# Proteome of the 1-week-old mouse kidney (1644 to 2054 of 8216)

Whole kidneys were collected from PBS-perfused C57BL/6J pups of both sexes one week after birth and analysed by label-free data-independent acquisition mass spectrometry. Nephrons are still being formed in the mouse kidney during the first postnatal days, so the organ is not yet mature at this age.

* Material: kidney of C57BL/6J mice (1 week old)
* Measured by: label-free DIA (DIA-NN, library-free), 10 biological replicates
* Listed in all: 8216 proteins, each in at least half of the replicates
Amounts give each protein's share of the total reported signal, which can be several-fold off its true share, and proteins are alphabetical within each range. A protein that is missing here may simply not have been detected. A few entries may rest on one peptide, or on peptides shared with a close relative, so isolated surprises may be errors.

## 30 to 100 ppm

| gene | name |
| --- | --- |
| Aadac | Arylacetamide deacetylase |
| Abcb9 | ABC-type oligopeptide transporter ABCB9 |
| Acaa1b | 3-ketoacyl-CoA thiolase B, peroxisomal |
| Ace2 | Angiotensin-converting enzyme 2 |
| Acot4 | Peroxisomal succinyl-coenzyme A thioesterase |
| Acot9 | Acyl-coenzyme A thioesterase 9, mitochondrial |
| Acp6 | Lysophosphatidic acid phosphatase type 6 |
| Acss2 | Acetyl-coenzyme A synthetase, cytoplasmic |
| Adam10 | Disintegrin and metalloproteinase domain-containing protein 10 |
| Adsl | Adenylosuccinate lyase |
| Afg2a | ATPase family gene 2 protein homolog A |
| Afg3l2 | Mitochondrial inner membrane m-AAA protease component AFG3L2 |
| Agk | Acylglycerol kinase, mitochondrial |
| Agpat3 | 1-acyl-sn-glycerol-3-phosphate acyltransferase gamma |
| Agps | Alkyldihydroxyacetonephosphate synthase, peroxisomal |
| Agt | Angiotensinogen |
| Aif1l | Allograft inflammatory factor 1-like |
| Akr1b7 | Aldo-keto reductase family 1 member B7 |
| Akt1 | RAC-alpha serine/threonine-protein kinase |
| Amdhd2 | N-acetylglucosamine-6-phosphate deacetylase |
| Amn | Protein amnionless |
| Ankfy1 | Rabankyrin-5 |
| Apip | Methylthioribulose-1-phosphate dehydratase |
| Arap1 | Arf-GAP with Rho-GAP domain, ANK repeat and PH domain-containing protein 1 |
| Arfip1 | Arfaptin-1 |
| Arhgef12 | Rho guanine nucleotide exchange factor 12 |
| Arl6ip1 | ADP-ribosylation factor-like protein 6-interacting protein 1 |
| Arpc5l | Actin-related protein 2/3 complex subunit 5-like protein |
| Arpp19 | cAMP-regulated phosphoprotein 19 |
| Asah1 | Acid ceramidase |
| Aspa | Aspartoacylase |
| Atad1 | Outer mitochondrial transmembrane helix translocase |
| Atp6v0c | V-type proton ATPase 16 kDa proteolipid subunit c |
| Atxn2l | Ataxin-2-like protein |
| Bag6 | Large proline-rich protein BAG6 |
| Bax | Apoptosis regulator BAX |
| Bend7 | BEN domain-containing protein 7 |
| Ca12 | Carbonic anhydrase 12 |
| Cab39 | Calcium-binding protein 39 |
| Cacybp | Calcyclin-binding protein |
| Capn1 | Calpain-1 catalytic subunit |
| Casp6 | Caspase-6 |
| Cavin1 | Caveolae-associated protein 1 |
| Cbr4 | 3-oxoacyl-[acyl-carrier-protein] reductase |
| Cd2ap | CD2-associated protein |
| Cd34 | Hematopoietic progenitor cell antigen CD34 |
| Cd93 | Complement component C1q receptor |
| Cdc42bpb | Serine/threonine-protein kinase MRCK beta |
| Cdc5l | Cell division cycle 5-like protein |
| Cdh1 | Cadherin-1 |
| Cdk5 | Cyclin-dependent kinase 5 |
| Cdkn1c | Cyclin-dependent kinase inhibitor 1C |
| Cdv3 | Protein CDV3 |
| Cela3b | Chymotrypsin-like elastase family member 3B |
| Cept1 | Choline/ethanolaminephosphotransferase 1 |
| Ces1d | Carboxylesterase 1D |
| Chchd4 | Mitochondrial intermembrane space import and assembly protein 40 |
| Chmp1a | Charged multivesicular body protein 1a |
| Chmp2a | Charged multivesicular body protein 2a |
| Clic5 | Chloride intracellular channel protein 5 |
| Clpp | ATP-dependent Clp protease proteolytic subunit, mitochondrial |
| Clptm1 | Putative lipid scramblase CLPTM1 |
| Cluh | Clustered mitochondria protein homolog |
| Clybl | Citramalyl-CoA lyase, mitochondrial |
| Cobll1 | Cordon-bleu protein-like 1 |
| Col12a1 | Collagen alpha-1(XII) chain |
| Commd9 | COMM domain-containing protein 9 |
| Cops2 | COP9 signalosome complex subunit 2 |
| Cops3 | COP9 signalosome complex subunit 3 |
| Cops5 | COP9 signalosome complex subunit 5 |
| Cox17 | Cytochrome c oxidase copper chaperone |
| Cpne1 | Copine-1 |
| Cpq | Carboxypeptidase Q |
| Creb1 | Cyclic AMP-responsive element-binding protein 1 |
| Creg1 | Protein CREG1 |
| Crtap | Cartilage-associated protein |
| Csde1 | Cold shock domain-containing protein E1 |
| Csnk2a1 | Casein kinase II subunit alpha |
| Csrp2 | Cysteine and glycine-rich protein 2 |
| Ctbp2 | C-terminal-binding protein 2 |
| Ctsl | Procathepsin L |
| Cux1 | Homeobox protein cut-like 1 |
| Cxcl15 | C-X-C motif chemokine 15 |
| Cyrib | CYFIP-related Rac1 interactor B |
| Czib | CXXC motif containing zinc binding protein |
| Dcaf8 | DDB1- and CUL4-associated factor 8 |
| Dctn1 | Dynactin subunit 1 |
| Dctn3 | Dynactin subunit 3 |
| Ddi2 | Protein DDI1 homolog 2 |
| Ddx19a | ATP-dependent RNA helicase DDX19A |
| Ddx21 | Nucleolar RNA helicase 2 |
| Ddx23 | RNA helicase |
| Ddx46 | Probable ATP-dependent RNA helicase DDX46 |
| Denr | Density-regulated protein |
| Dkc1 | H/ACA ribonucleoprotein complex subunit DKC1 |
| Dnajc10 | DnaJ homolog subfamily C member 10 |
| Dnajc13 | DnaJ heat shock protein family (Hsp40) member C13 |
| Dnajc3 | DnaJ homolog subfamily C member 3 |
| Dnmt3a | DNA (cytosine-5)-methyltransferase 3A |
| Dpp7 | Dipeptidyl peptidase 2 |
| Drg2 | Developmentally-regulated GTP-binding protein 2 |
| Dsc3 | Desmocollin-3 |
| Dync2i1 | Cytoplasmic dynein 2 intermediate chain 1 |
| Echdc2 | Enoyl-CoA hydratase domain-containing protein 2, mitochondrial |
| Ehd2 | EH domain-containing protein 2 |
| Eif1ax | Eukaryotic translation initiation factor 1A, X-chromosomal |
| Eif3j1/Eif3j2 | Eukaryotic translation initiation factor 3 subunit J-A |
| Eif4g2 | Eukaryotic translation initiation factor 4 gamma 2 |
| Eif5 | Eukaryotic translation initiation factor 5 |
| Eif5b | Eukaryotic translation initiation factor 5B |
| Emb | Embigin |
| Emc1 | ER membrane protein complex subunit 1 |
| Eml2 | Echinoderm microtubule-associated protein-like 2 |
| Eml4 | Echinoderm microtubule-associated protein-like 4 |
| Eny2 | Transcription and mRNA export factor ENY2 |
| Epcam | Epithelial cell adhesion molecule |
| Ephx2 | Bifunctional epoxide hydrolase 2 |
| Eppk1 | Epiplakin |
| Eps15l1 | Epidermal growth factor receptor substrate 15-like 1 |
| Ergic1 | Endoplasmic reticulum-Golgi intermediate compartment protein 1 |
| Ermp1 | Endoplasmic reticulum metallopeptidase 1 |
| Faf2 | FAS-associated factor 2 |
| Fahd1 | Oxaloacetate tautomerase FAHD1, mitochondrial |
| FAM120A | Constitutive coactivator of PPAR-gamma-like protein 1 |
| Fam136a | Protein FAM136A |
| Farsa | Phenylalanine--tRNA ligase alpha subunit |
| Fbln1 | Fibulin-1 |
| Fbp2 | Fructose-1,6-bisphosphatase isozyme 2 |
| Fen1 | Flap endonuclease 1 |
| Fgb | Fibrinogen beta chain |
| Fmo2 | Dimethylaniline monooxygenase [N-oxide-forming] 2 |
| Fuca1 | Tissue alpha-L-fucosidase |
| G6pdx | Glucose-6-phosphate 1-dehydrogenase X |
| Gaa | Lysosomal alpha-glucosidase |
| Galc | Galactocerebrosidase |
| Galnt2 | Polypeptide N-acetylgalactosaminyltransferase 2 |
| Gar1 | H/ACA ribonucleoprotein complex subunit 1 |
| Gas2 | Growth arrest-specific protein 2 |
| Gclc | Glutamate--cysteine ligase catalytic subunit |
| Gfm1 | Elongation factor G, mitochondrial |
| Git1 | ARF GTPase-activating protein GIT1 |
| Glrx5 | Glutaredoxin-related protein 5, mitochondrial |
| Glyr1 | Cytokine-like nuclear factor N-PAC |
| Gnaq | Guanine nucleotide-binding protein G(q) subunit alpha |
| Gpc4 | Glypican-4 |
| Gpd2 | Glycerol-3-phosphate dehydrogenase, mitochondrial |
| Gpx7 | Glutathione peroxidase 7 |
| Gstt1 | Glutathione S-transferase theta-1 |
| Gtse1 | G2 and S phase-expressed protein 1 |
| H2-Ob | Histocompatibility 2, O region beta locus |
| Hagh | Hydroxyacylglutathione hydrolase, mitochondrial |
| Hdhd2 | Haloacid dehalogenase-like hydrolase domain-containing protein 2 |
| Hebp1 | Heme-binding protein 1 |
| Hexa | Beta-hexosaminidase subunit alpha |
| Hgs | Hepatocyte growth factor-regulated tyrosine kinase substrate |
| Hip1 | Huntingtin-interacting protein 1 |
| Hmgn5 | High mobility group nucleosome-binding domain-containing protein 5 |
| Hnrnpll | Heterogeneous nuclear ribonucleoprotein L-like |
| Hsdl2 | Hydroxysteroid dehydrogenase-like protein 2 |
| Hspa12b | Heat shock 70 kDa protein 12B |
| Hsph1 | Heat shock protein 105 kDa |
| Huwe1 | E3 ubiquitin-protein ligase HUWE1 |
| Ide | Insulin-degrading enzyme |
| Ifi30 | Gamma-interferon-inducible lysosomal thiol reductase |
| Impdh2 | Inosine-5'-monophosphate dehydrogenase 2 |
| Iqgap2 | Ras GTPase-activating-like protein IQGAP2 |
| Itpa | Inosine triphosphate pyrophosphatase |
| Itpr1 | Inositol 1,4,5-trisphosphate-gated calcium channel ITPR1 |
| Itpr3 | Inositol 1,4,5-trisphosphate-gated calcium channel ITPR3 |
| Kdm3b | Lysine-specific demethylase 3B |
| Kif15 | Kinesin-like protein KIF15 |
| Klc4 | Kinesin light chain 4 |
| Krt17 | Keratin, type I cytoskeletal 17 |
| Kyat3 | Kynurenine--oxoglutarate transaminase 3 |
| L3hypdh | Trans-L-3-hydroxyproline dehydratase |
| Lama5 | Laminin subunit alpha-5 |
| Lamtor2 | Ragulator complex protein LAMTOR2 |
| Lars1 | Leucine--tRNA ligase, cytoplasmic |
| Lgals3 | Galectin-3 |
| Lipa | Lysosomal acid lipase/cholesteryl ester hydrolase |
| Lmo7 | LIM domain only 7 |
| Lrba | Lipopolysaccharide-responsive and beige-like anchor protein |
| Lrp1 | Prolow-density lipoprotein receptor-related protein 1 |
| Lrrc47 | Leucine-rich repeat-containing protein 47 |
| Lrrc8b | Volume-regulated anion channel subunit LRRC8B |
| Lrrk2 | Leucine-rich repeat serine/threonine-protein kinase 2 |
| Lxn | Latexin |
| Lyn | Tyrosine-protein kinase Lyn |
| Lyplal1 | Lysophospholipase-like protein 1 |
| Manba | Beta-mannosidase |
| Manf | Mesencephalic astrocyte-derived neurotrophic factor |
| Mapk14 | Mitogen-activated protein kinase 14 |
| Mapk3 | Mitogen-activated protein kinase 3 |
| Marchf6 | E3 ubiquitin-protein ligase MARCHF6 |
| Mars1 | Methionine--tRNA ligase, cytoplasmic |
| Mcm6 | DNA replication licensing factor MCM6 |
| Mcm7 | DNA replication licensing factor MCM7 |
| Mecr | Enoyl-[acyl-carrier-protein] reductase, mitochondrial |
| Metap1 | Methionine aminopeptidase 1 |
| Metap2 | Methionine aminopeptidase 2 |
| Mgst3 | Glutathione S-transferase 3, mitochondrial |
| Mob4 | MOB-like protein phocein |
| Mon2 | Protein MON2 homolog |
| Mrc2 | C-type mannose receptor 2 |
| Mri1 | Methylthioribose-1-phosphate isomerase |
| Mrpl58 | Large ribosomal subunit protein mL62 |
| Mrps34 | Small ribosomal subunit protein mS34 |
| Msi2 | RNA-binding protein Musashi homolog 2 |
| mt-Co3 | Cytochrome c oxidase subunit 3 |
| Mtatp8 | ATP synthase F(0) complex subunit 8 |
| Mtdh | Protein LYRIC |
| Mtx1 | Metaxin-1 |
| Muc6 | Mucin-6 |
| Mvp | Major vault protein |
| Myh7b | Myosin-7B |
| Mylk3 | Myosin light chain kinase 3 |
| Myo1e | Unconventional myosin-Ie |
| Naa15 | N-alpha-acetyltransferase 15, NatA auxiliary subunit |
| Nampt | Nicotinamide phosphoribosyltransferase |
| Nat8f1 | N-acetyltransferase 8F1 |
| Naxd | ATP-dependent (S)-NAD(P)H-hydrate dehydratase |
| Nckap1 | Nck-associated protein 1 |
| Ncln | BOS complex subunit NCLN |
| Ncstn | Nicastrin |
| Nes | Nestin |
| Nhlrc3 | NHL repeat-containing protein 3 |
| Niban2 | Protein Niban 2 |
| Nif3l1 | NIF3-like protein 1 |
| Nmral1 | NmrA-like family domain-containing protein 1 |
| Nmt1 | Glycylpeptide N-tetradecanoyltransferase 1 |
| Nomo1 | BOS complex subunit NOMO1 |
| Nr2f2 | COUP transcription factor 2 |
| Nrdc | Nardilysin |
| Nsdhl | Sterol-4-alpha-carboxylate 3-dehydrogenase, decarboxylating |
| Nt5c | 5'(3')-deoxyribonucleotidase, cytosolic type |
| Nup210 | Nuclear pore membrane glycoprotein 210 |
| Nup93 | Nuclear pore complex protein Nup93 |
| Ogdhl | Oxoglutarate dehydrogenase (succinyl-transferring) |
| Ogfr | Opioid growth factor receptor |
| Or12e10 | Olfactory receptor |
| P4ha1 | Prolyl 4-hydroxylase subunit alpha-1 |
| Pabpc4 | Polyadenylate-binding protein |
| Pafah2 | Platelet-activating factor acetylhydrolase 2, cytoplasmic |
| Palld | Palladin |
| Palm | Paralemmin-1 |
| Parp8 | Protein mono-ADP-ribosyltransferase PARP8 |
| Pcbd2 | Pterin-4-alpha-carbinolamine dehydratase 2 |
| Pcyt1a | Choline-phosphate cytidylyltransferase A |
| Pdcd11 | Protein RRP5 homolog |
| Pdcd4 | Programmed cell death protein 4 |
| Pdcd5 | Programmed cell death protein 5 |
| Pdia5 | Protein disulfide-isomerase A5 |
| Pfas | Phosphoribosylformylglycinamidine synthase |
| Pfdn6 | Prefoldin subunit 6 |
| Pgp | Glycerol-3-phosphate phosphatase |
| Phf5a | PHD finger-like domain-containing protein 5A |
| Pitrm1 | Presequence protease, mitochondrial |
| Pklr | Pyruvate kinase PKLR |
| Pla2g4a | Cytosolic phospholipase A2 |
| Plce1 | 1-phosphatidylinositol 4,5-bisphosphate phosphodiesterase epsilon-1 |
| Pld3 | 5'-3' exonuclease PLD3 |
| Plp2 | Proteolipid protein 2 |
| Plvap | Plasmalemma vesicle-associated protein |
| Plxnb2 | Plexin-B2 |
| Pnn | Pinin |
| Postn | Periostin |
| Ppcs | Phosphopantothenate--cysteine ligase |
| Ppfibp1 | Liprin-beta-1 |
| Ppif | Peptidyl-prolyl cis-trans isomerase F, mitochondrial |
| Ppih | Peptidyl-prolyl cis-trans isomerase H |
| Ppm1g | Protein phosphatase 1G |
| Ppme1 | Protein phosphatase methylesterase 1 |
| Ppp1r7 | Protein phosphatase 1 regulatory subunit 7 |
| Ppp2r2a | Serine/threonine-protein phosphatase 2A 55 kDa regulatory subunit B alpha isoform |
| Pqbp1 | Polyglutamine-binding protein 1 |
| Preb | Guanine nucleotide-exchange factor SEC12 |
| Prkcd | Protein kinase C delta type |
| Prkra | Interferon-inducible double-stranded RNA-dependent protein kinase activator A |
| Prpf6 | Pre-mRNA-processing factor 6 |
| Prps1 | Ribose-phosphate pyrophosphokinase 1 |
| Prrc1 | Protein PRRC1 |
| Psat1 | Phosphoserine aminotransferase |
| Psmd9 | 26S proteasome non-ATPase regulatory subunit 9 |
| Psme3 | Proteasome activator complex subunit 3 |
| Ptges2 | Prostaglandin E synthase 2 |
| Ptgr1 | Prostaglandin reductase 1 |
| Ptk2 | Focal adhesion kinase 1 |
| Pura | Transcriptional activator protein Pur-alpha |
| Pycard | Apoptosis-associated speck-like protein containing a CARD |
| Rab37 | Ras-related protein Rab-37 |
| Rad21 | Double-strand-break repair protein rad21 homolog |
| Ranbp3 | Ran-binding protein 3 |
| Rangap1 | Ran GTPase-activating protein 1 |
| Rbbp4 | Histone-binding protein RBBP4 |
| Rbm12 | RNA-binding protein 12 |
| Rbm47 | RNA-binding protein 47 |
| Rbpms | RNA-binding protein with multiple splicing |
| Rdh7 | Retinol dehydrogenase 7 |
| Reep5 | Receptor expression-enhancing protein 5 |
| Rheb | GTP-binding protein Rheb |
| Rhoc | Rho-related GTP-binding protein RhoC |
| Rhog | Rho-related GTP-binding protein RhoG |
| Rnf20 | E3 ubiquitin-protein ligase BRE1A |
| Romo1 | Reactive oxygen species modulator 1 |
| Rprd1b | Regulation of nuclear pre-mRNA domain-containing protein 1B |
| Rps27l | Small ribosomal subunit protein eS27-like |
| Rrp1 | Ribosomal RNA processing protein 1 homolog A |
| S100a13 | Protein S100-A13 |
| Samhd1 | Deoxynucleoside triphosphate triphosphohydrolase SAMHD1 |
| Sart3 | Spliceosome associated factor 3, U4/U6 recycling protein |
| Sccpdh | Saccharopine dehydrogenase-like oxidoreductase |
| Scrn2 | Secernin-2 |
| Sec23b | Protein transport protein Sec23B |
| Sec23ip | SEC23-interacting protein |
| Sec24c | Sec24-related gene family, member C (S. cerevisiae) |
| Sec62 | Translocation protein SEC62 |
| Selenoh | Selenoprotein H |
| Sephs2 | Selenide, water dikinase 2 |
| Serpinf2 | Alpha-2-antiplasmin |
| Sf3b6 | Splicing factor 3B subunit 6 |
| Sfrp1 | Secreted frizzled-related protein 1 |
| Sftpb | Pulmonary surfactant-associated protein B |
| Sfxn2 | Sideroflexin-2 |
| Skic8 | Superkiller complex protein 8 |
| Skt | Sickle tail protein |
| Slc11a2 | Natural resistance-associated macrophage protein 2 |
| Slc1a2 | Excitatory amino acid transporter 2 |
| Slc25a15 | Mitochondrial ornithine transporter 1 |
| Slc2a2 | Solute carrier family 2, facilitated glucose transporter member 2 |
| Slc34a1 | Sodium-dependent phosphate transport protein 2A |
| Slc5a1 | Sodium/glucose cotransporter 1 |
| Slc5a2 | Sodium/glucose cotransporter 2 |
| Slc6a19 | Sodium-dependent neutral amino acid transporter B(0)AT1 |
| Slk | STE20-like serine/threonine-protein kinase |
| Smad2 | Mothers against decapentaplegic homolog 2 |
| Smarca4 | SWI/SNF-related matrix-associated actin-dependent regulator of chromatin subfamily A member 4 |
| Smc3 | Structural maintenance of chromosomes protein 3 |
| Smchd1 | Structural maintenance of chromosomes flexible hinge domain-containing protein 1 |
| Smu1 | WD40 repeat-containing protein SMU1 |
| Snrpc | U1 small nuclear ribonucleoprotein C |
| Sntb2 | Beta-2-syntrophin |
| Snw1 | SNW domain-containing protein 1 |
| Snx18 | Sorting nexin-18 |
| Snx9 | Sorting nexin-9 |
| Son | Protein SON |
| Sparc | SPARC |
| Src | Proto-oncogene tyrosine-protein kinase Src |
| Srp54 | Signal recognition particle subunit SRP54 |
| Srp9 | Signal recognition particle 9 kDa protein |
| Srrm1 | Serine/arginine repetitive matrix protein 1 |
| Srrm2 | Serine/arginine repetitive matrix protein 2 |
| Stard10 | START domain-containing protein 10 |
| Stx12 | Syntaxin-12 |
| Stxbp2 | Syntaxin-binding protein 2 |
| Sult1c2 | Sulfotransferase 1C2 |
| Suox | Sulfite oxidase, mitochondrial |
| Tcerg1 | Transcription elongation regulator 1 |
| Tfam | Transcription factor A, mitochondrial |
| Tfrc | Transferrin receptor protein 1 |
| Tgfbi | Transforming growth factor-beta-induced protein ig-h3 |
| Thada | tRNA (32-2'-O)-methyltransferase regulator THADA |
| Thy1 | Thy-1 membrane glycoprotein |
| Tial1 | Nucleolysin TIAR |
| Timm10 | Mitochondrial import inner membrane translocase subunit Tim10 |
| Timm44 | Mitochondrial import inner membrane translocase subunit TIM44 |
| Timm50 | Mitochondrial import inner membrane translocase subunit TIM50 |
| Timm8b | Mitochondrial import inner membrane translocase subunit Tim8 B |
| Tinag | Tubulo-interstitial nephritis antigen |
| Tmem254 | Transmembrane protein 254 |
| Tmem33 | Transmembrane protein 33 |
| Tmem47 | Transmembrane protein 47 |
| Tmx1 | Thioredoxin-related transmembrane protein 1 |
| Tmx2 | Thioredoxin-related transmembrane protein 2 |
| Tmx3 | Protein disulfide-isomerase TMX3 |
| Tomm40 | Mitochondrial import receptor subunit TOM40 homolog |
| Tomm5 | Mitochondrial import receptor subunit TOM5 homolog |
| Tomm7 | Mitochondrial import receptor subunit TOM7 homolog |
| Tpk1 | Thiamine pyrophosphokinase 1 |
| Tpp2 | Tripeptidyl-peptidase 2 |
| Tpr | Nucleoprotein TPR |
| Trip6 | Thyroid receptor-interacting protein 6 |
| Try10 | Trypsin 10 |
| Ttc38 | Tetratricopeptide repeat protein 38 |
| Ttll12 | Tubulin--tyrosine ligase-like protein 12 |
| Ublcp1 | Ubiquitin-like domain-containing CTD phosphatase 1 |
| Ubqln2 | Ubiquilin-2 |
| Uchl5 | Ubiquitin carboxyl-terminal hydrolase isozyme L5 |
| Ufc1 | Ubiquitin-fold modifier-conjugating enzyme 1 |
| Ufd1 | Ubiquitin recognition factor in ER-associated degradation protein 1 |
| Ugdh | UDP-glucose 6-dehydrogenase |
| Ugt1a7 | UDP-glucuronosyltransferase 1A7 |
| Umod | Uromodulin |
| Uqcr11 | Cytochrome b-c1 complex subunit 10 |
| Usp14 | Ubiquitin carboxyl-terminal hydrolase 14 |
| Utrn | Utrophin |
| Vamp8 | Vesicle-associated membrane protein 8 |
| Vkorc1 | Vitamin K epoxide reductase complex subunit 1 |
| Vmn2r86 | Vomeronasal 2, receptor 86 |
| Vmp1 | Vacuole membrane protein 1 |
| Vps25 | Vacuolar protein-sorting-associated protein 25 |
| Vrk2 | Serine/threonine-protein kinase VRK2 |
| Wbp2 | WW domain-binding protein 2 |
| Wdr77 | Methylosome protein WDR77 |
| Xrcc5 | X-ray repair cross-complementing protein 5 |
| Xrn2 | 5'-3' exoribonuclease 2 |
| Yap1 | Transcriptional coactivator YAP1 |
| Ykt6 | Synaptobrevin homolog YKT6 |
| Zcchc8 | Zinc finger CCHC domain-containing protein 8 |
| Zmpste24 | CAAX prenyl protease 1 homolog |
| Znf706 | Zinc finger protein 706 |
| Zyx | Zyxin |